Nuclear pore complex protein Nup155 (nup155) in Danio rerio [Q7ZW07]

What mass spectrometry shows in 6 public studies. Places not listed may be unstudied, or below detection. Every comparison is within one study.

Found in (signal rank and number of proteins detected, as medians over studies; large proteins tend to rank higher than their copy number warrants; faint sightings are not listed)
sperm  rank 580 of 4700 (1 study)
larval trunk  rank 1000 of 5700 (1 study)
PAC2 cells  rank 1200 of 6400 (1 study)
larva  rank 1700 of 6000 (1 study)
atrium  rank 2100 of 5300 (1 study)
ventricle  rank 2400 of 5000 (1 study)
liver  rank 3100 of 5200 (1 study)